Gastrocnemius muscle proteins in COX10 knockout versus wild-type mice [1-209 of 836]

COX10 is the heme O synthase (protoheme farnesyltransferase) that makes heme o, the precursor of heme a, which cytochrome c oxidase (respiratory complex IV) needs to assemble. Gastrocnemius muscle from adult male COX10 knockout mice was compared with muscle from wild-type mice to see how the proteome responds to loss of complex IV. Proteins were quantified by label-free data-independent acquisition mass spectrometry.

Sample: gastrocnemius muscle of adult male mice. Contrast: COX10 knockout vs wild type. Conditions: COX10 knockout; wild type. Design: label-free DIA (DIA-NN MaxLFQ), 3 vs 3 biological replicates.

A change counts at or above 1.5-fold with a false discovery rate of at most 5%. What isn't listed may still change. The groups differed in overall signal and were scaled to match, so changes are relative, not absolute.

Of 2717 proteins tested, 447 were higher and 389 lower in “COX10 knockout” than in “wild type”.

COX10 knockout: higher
gene,fold,q
Mt1,15×,0.003
Mthfd2,15×,0.0005
Mt2,11×,0.002
Myl6b,7.9×,0.001
Pck2,7.6×,0.0007
Nudt8,6.8×,0.0008
Acot2,6.6×,0.0005
Mrpl11,6.1×,0.0007
Mrps9,5.7×,0.005
Acsf2,5.7×,0.007
Mrpl21,5.5×,0.0005
Myl2,5.5×,0.04
Tnni1,5.4×,0.006
Mrps16,5.3×,0.003
Mrpl22,5×,0.0007
Mrpl12,4.9×,0.02
Myl4,4.9×,0.004
Tpm3,4.6×,0.01
Shmt2,4.6×,0.001
Cmc1,4.6×,0.01
Mrpl27,4.6×,0.002
Mrpl32,4.5×,0.004
Grpel1,4.4×,0.0005
Myh6/Myh7,4.4×,0.01
Timmdc1,4.4×,0.004
Mrpl4,4.3×,0.002
Aldh1l2,4.3×,0.0007
Mrps18a,4.2×,0.001
Ghitm,4.1×,0.002
Tmem160,4.1×,0.01
Mrpl55,4.1×,0.001
Tnnt1,4.1×,0.02
Ccdc90b,4×,0.01
Xpnpep3,4×,0.02
Abcd3,3.9×,0.04
Mrpl53,3.9×,0.001
Mrpl49,3.8×,0.001
Them4,3.8×,0.0007
Mrpl40,3.8×,0.001
Mrps7,3.8×,0.006
Timm8a1,3.8×,0.004
Mrpl9,3.8×,0.0005
Tubb6,3.8×,0.0007
Mrpl24,3.8×,0.0008
Atpaf1,3.7×,0.0008
Gcat,3.7×,0.007
Mrpl23,3.7×,0.0009
Fmc1,3.7×,0.004
Myh7,3.7×,0.02
Tmlhe,3.6×,0.0008
Mrpl1,3.6×,0.01
Mrps35,3.6×,0.004
Mrpl13,3.6×,0.006
Mrpl15,3.6×,0.002
Mrps30,3.5×,0.0007
Diablo,3.5×,0.01
Mrpl44,3.5×,0.0007
Lias,3.4×,0.02
Opa3,3.4×,0.003
Guf1,3.4×,0.03
Mrpl41,3.3×,0.01
Hprt1,3.3×,0.02
Mrpl14,3.2×,0.001
Timm10b,3.2×,0.04
Timm13,3.2×,0.0007
Gsto1,3.2×,0.0006
Mrpl18,3.2×,0.002
Mrpl19,3.2×,0.003
Gadd45gip1,3.2×,0.0008
Ppif,3.2×,0.05
Rars2,3.2×,0.005
Mrpl37,3.1×,0.0005
Mrpl50,3.1×,0.01
Hspb7,3.1×,0.04
Adck1,3.1×,0.01
Mrpl2,3.1×,0.003
Coa3,3.1×,0.006
Slc25a5,3×,0.0006
Map1b,3×,0.006
Dhodh,3×,0.0008
Cyb5r1,3×,0.0008
Mrpl58,3×,0.003
Nudt13,3×,0.009
Mrpl39,2.9×,0.004
Mrps34,2.9×,0.007
Clpx,2.9×,0.01
Serhl,2.9×,0.003
Clic4,2.9×,0.02
Amacr,2.9×,0.001
Stbd1,2.9×,0.003
Mix23,2.9×,0.02
Gbe1,2.8×,0.001
P04940,2.8×,0.03
Timm8b,2.8×,0.02
Mrpl17,2.8×,0.0007
Mrpl3,2.8×,0.006
Lonp1,2.8×,0.0009

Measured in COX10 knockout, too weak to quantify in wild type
gene,replicates detected
Dclk1,3/3
Psat1,3/3
Asns,3/3
Gstt1,3/3
Avil,3/3
Cebpzos,3/3
Atp1b4,3/3
Acox2,3/3
Macf1,3/3
Mthfd1l,3/3
Slc7a5,3/3
Sult1a1,3/3
Slc25a1,3/3
Mrrf,3/3

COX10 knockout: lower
gene,fold,q
Cox7a1,15×,0.007
Mtco2,14×,0.0002
Cox6c,7.5×,0.004
Ampd1,7.4×,0.0005
Ampd3/Ampd1,6.9×,0.002
Pla2g7,6.4×,0.0009
Cox6b1,6.1×,0.04
Cox5b,5.7×,0.02
Cox7b,5.6×,0.03
Mettl21c,5.6×,0.002
Cox4i1,5.4×,0.0005
Mylk2,5.4×,0.0004
Sqor,5.1×,0.0008
Sbk2,4.4×,0.0009
Smtnl2,4.4×,0.0005
Prr33,4.4×,0.0004
Dnase1l1,4.4×,0.02
Synm,4.1×,0.0005
Myorg,4×,0.0008
Crot,4×,0.0005
Sms,3.8×,0.0005
Map2k6,3.7×,0.0007
Me1,3.5×,0.0007
Cox5a,3.5×,0.03
Pygm,3.5×,0.0005
Phkg1,3.5×,0.0005
Atl2,3.4×,0.0005
Actn3,3.4×,0.0005
Plcd4,3.4×,0.006
Dhdh,3.4×,0.0008
Ndufa4,3.4×,0.01
Asb2,3.4×,0.0009
Pgm1,3.4×,0.0007
Msrb3,3.4×,0.0007
Agpat1,3.3×,0.04
Mybpc2,3.3×,0.0005
Phka1,3.3×,0.0007
Lrrc20,3.3×,0.0008
Hspbp1,3.3×,0.004
Setd7,3.3×,0.0008
Ldha,3.2×,0.0008
Nek9,3.2×,0.0007
Ckm,3.2×,0.0005
Tpm1,3.2×,0.0007
Enoph1,3.2×,0.01
Serpina1e,3.2×,0.03
Pygb/Pygl/Pygm,3.2×,0.0007
Ermp1,3.1×,0.02
Phkb,3.1×,0.0005
Epm2a,3.1×,0.004
Myh4,3.1×,0.0006
Actg2/Acta1,3.1×,0.0005
Kcnma1,3.1×,0.003
Fhl3,3×,0.0006
Atp8a1,3×,0.003
Camk2a,3×,0.0007
Oplah,3×,0.0007
Eepd1,3×,0.02
Clcn1,2.9×,0.003
Scn4a,2.9×,0.001
Igfbp5,2.9×,0.02
Gpcpd1,2.9×,0.0009
Serpine2,2.9×,0.004
D2hgdh,2.9×,0.004
Stac3,2.8×,0.0007
Myh7b/Myh3/Myh8/…,2.8×,0.0007
Aamdc,2.7×,0.001
Myoz1,2.7×,0.0007
Senp8,2.7×,0.03
Cand2,2.7×,0.001
Cmbl,2.7×,0.0008
Mybph,2.6×,0.01
Tars3,2.6×,0.002
Myom1,2.6×,0.0007
Capza2,2.6×,0.002
Dnajb5,2.6×,0.0009
Pon3,2.6×,0.002
Eml1,2.6×,0.002
Sorbs2,2.6×,0.01
Atp2a1,2.6×,0.0007
Prkaa2,2.6×,0.001
Tnnt3,2.6×,0.001
Cacnb1,2.6×,0.0008
Ccdc134,2.5×,0.04
Prkacb,2.5×,0.002
Tmod4,2.5×,0.0009
Bpnt2,2.5×,0.005
Tnni2,2.5×,0.0009
Gphn,2.5×,0.001
Dhrs7c,2.5×,0.004
Tmem38a,2.5×,0.001
Smim20,2.5×,0.03
Gpd1,2.5×,0.0008
Gapdh,2.5×,0.001
Atp2a3/Atp2a1,2.5×,0.001
Aldoa,2.5×,0.0007

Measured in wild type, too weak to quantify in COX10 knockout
gene,replicates detected
Amd2/Amd1,3/3
Smox,3/3

Several cytochrome c oxidase subunits, including COX7A1, COX6C and mitochondrially encoded COX2, fall sharply, as expected when the complex cannot assemble. Enzymes typical of the mitochondrial integrated stress response rise, among them MTHFD2, PCK2, SHMT2 and ALDH1L2, while PSAT1, ASNS and MTHFD1L were detected only in knockout muscle; mitochondrial ribosomal proteins and metallothioneins also go up. Slow-fibre proteins such as MYL2, TNNI1 and TPM3 increase while fast-fibre markers such as alpha-actinin-3, AMPD1 and PYGM decrease, so part of the change reflects a shift in fibre type rather than a direct effect on each protein.